# Phospholipids, sphingomyelins and glycerolipids in extracellular vesicles from human frontal cortex of older men without dementia (rows 1–249 of 499)

Extracellular vesicles were isolated from post-mortem frontal cortex of older men without dementia. Collagenase-loosened tissue was cleared by centrifugation, and vesicles were collected from a sucrose density gradient. Lipid extracts were derivatized so that aminophospholipids and plasmalogens could be measured, and were then analysed by direct-infusion high-resolution mass spectrometry in positive mode.

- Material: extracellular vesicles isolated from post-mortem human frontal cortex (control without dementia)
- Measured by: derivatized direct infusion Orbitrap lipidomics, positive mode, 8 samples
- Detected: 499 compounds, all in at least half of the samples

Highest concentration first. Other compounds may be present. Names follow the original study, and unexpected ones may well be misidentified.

1. PC 34:1
2. PC 32:0
3. PE 40:6
4. PS 40:6
5. PC 36:1
6. SM 36:1;O2
7. PS P-38:6
8. PE 38:4
9. PC 36:4
10. PC 38:4
11. PS O-37:4
12. PS 36:1
13. PC 34:0
14. LPS O-22:5
15. PC 36:2
16. LPE 22:4
17. PE 40:4
18. PC 32:1
19. PS 39:5
20. LPS O-20:5
21. LPE 22:6
22. PS P-36:4
23. PS P-38:5
24. LPS O-18:2
25. LPE 20:4
26. SM 38:1;O2
27. PE 38:6
28. LPE 18:1
29. PS 40:4
30. SM 42:2;O2
31. PS O-39:4
32. PS O-37:6
33. PC 34:2
34. PC 38:6
35. LPS 22:1
36. PE 36:1
37. PE 36:2
38. PE 34:1
39. PS O-37:5
40. PS P-38:4
41. PS 36:2
42. PS 37:3
43. PE 38:5
44. LPS P-20:4
45. SM 34:1;O2
46. PS P-36:6
47. PS O-39:5
48. PE 40:5
49. PS 40:5
50. PS P-36:5
51. PC 38:5
52. PC 36:3
53. PC 30:0
54. PC 40:6
55. SM 36:2;O2
56. PC O-42:8
57. PS O-40:6
58. PE P-38:4
59. PS 39:6
60. PE P-40:6
61. LPS P-22:2
62. PE 40:7
63. PS 39:3
64. PS P-36:3
65. LPS P-18:4
66. SM 42:1;O2
67. PS 39:4
68. PS 37:4
69. PS 38:4
70. PE 38:3
71. PE 36:4
72. PE P-40:4
73. LPS O-22:6
74. LPS P-20:5
75. PS 37:5
76. LPC 16:0
77. PC 38:3
78. PC 35:1
79. LPS O-16:1
80. SM 40:1;O2
81. PS 34:1
82. PE O-40:4
83. LPE 16:0
84. PS P-38:7
85. PE O-38:4
86. PS 38:3
87. PC O-34:1
88. PE O-40:6
89. LPE 22:5
90. PC 33:1
91. PC 40:4
92. PS 37:2
93. PE P-36:2
94. PS P-39:5
95. PC 40:7
96. LPE 18:0
97. PE O-38:6
98. PC 33:0
99. PS O-35:4
100. PS 39:2
101. PE P-38:5
102. PS O-37:3
103. PS O-38:4
104. MG 18:0
105. PE P-34:1
106. LPS O-20:2
107. LPE 20:1
108. PS 38:2: seen in 7 of 8
109. PC 31:0
110. PE P-40:5
111. PC 38:2
112. LPC 18:1
113. LPS O-20:4
114. LPS O-22:4
115. PC 40:5
116. PE P-38:6
117. SM 42:3;O2
118. LPE 20:3
119. PS 30:3
120. PE O-40:5
121. PE 36:3
122. PE 34:2
123. LPS 22:2
124. PS P-38:3
125. LPC 18:0
126. LPS P-20:2
127. PC P-37:1
128. PE P-36:4
129. PE P-36:1
130. SM 44:2;O2
131. PE P-40:7
132. PC O-32:0
133. PS 38:1
134. LPS P-24:2
135. PE P-37:5
136. PC 38:1
137. PE O-36:4
138. PE P-39:5
139. PS P-34:4
140. LPS P-22:1
141. LPE 22:3
142. PC P-37:0
143. PC O-34:0
144. PS P-37:3
145. PE P-39:4
146. SM 38:2;O2
147. PS P-39:6
148. PC 36:5
149. SM 40:2;O2
150. PS O-38:6
151. PE O-38:5: seen in 7 of 8
152. TG 52:2
153. MG 22:1
154. LPS P-20:3
155. LPS O-24:1
156. LPS P-24:1
157. SM 41:1;O2
158. LPS 20:1
159. PS O-40:4
160. PE P-41:6
161. PS O-36:6: seen in 6 of 8
162. LPS 22:6
163. PE 38:2
164. PE O-40:7
165. PS 40:7
166. PE 39:6
167. LPS O-22:1
168. LPS P-22:3
169. PC 35:2
170. PS P-37:4
171. PC P-40:2
172. MG O-26:5
173. PS P-39:3
174. PS P-37:5: seen in 7 of 8
175. PE P-39:6
176. LPS P-18:3
177. PS 36:5
178. PC 32:2
179. LPE 20:2
180. PE 34:0
181. PE 44:10
182. PS O-40:7
183. PE 42:7
184. TG 54:3
185. SM 37:1;O2
186. MG 18:1
187. PS 40:3
188. SM 41:2;O2
189. SM 35:1;O2
190. PE O-34:1
191. TG 52:3
192. PS O-35:3
193. MG O-18:3
194. PS 35:1
195. PC 37:4
196. LPC 15:0
197. PS P-39:4: seen in 7 of 8
198. PS 35:2
199. PE 38:1
200. PS 38:5
201. PE P-37:4
202. PS 43:6: seen in 7 of 8
203. PE P-41:4
204. PE 32:1
205. MG 20:1
206. PS O-35:5
207. TG 50:1
208. PE P-38:2
209. PC O-38:4
210. PC O-36:4
211. PS 41:6
212. PS O-40:5
213. PE 36:5
214. TG 54:5
215. TG 54:4
216. PE O-36:2
217. TG 50:2
218. PS P-34:3
219. PE 39:4
220. PE 35:1
221. PS O-28:1
222. MG O-18:4
223. PE P-34:0
224. LPS 18:0: seen in 6 of 8
225. DG 38:4
226. LPS 22:4
227. PS 35:3
228. PC O-38:5
229. SM 43:1;O2
230. PE O-36:1
231. PC 36:0
232. LPS O-20:3
233. PS 37:6
234. PS O-38:5: seen in 5 of 8
235. PE 41:6
236. PE P-35:1
237. SM 34:2;O2
238. LPC 20:4: seen in 7 of 8
239. PE 42:10
240. PS 41:4: seen in 7 of 8
241. PE 37:4
242. PS 40:2
243. PE 42:6
244. PE P-37:3
245. SM 32:1;O2
246. DG 34:1
247. PS O-39:3
248. TG 56:7
249. LPE 16:1

Phosphatidylcholine 34:1 leads. Phosphatidylserines, including ether and plasmalogen forms such as PS P-38:6 and PS O-37:4, rank high, as do ether lysophosphatidylserines; phosphatidylserine enrichment is a known feature of small vesicles. Polyunsaturated species such as PE 40:6 and PS 40:6, which likely carry docosahexaenoic acid, are prominent. Identifications are sum compositions from direct infusion, and odd-chain ether assignments should be treated as tentative.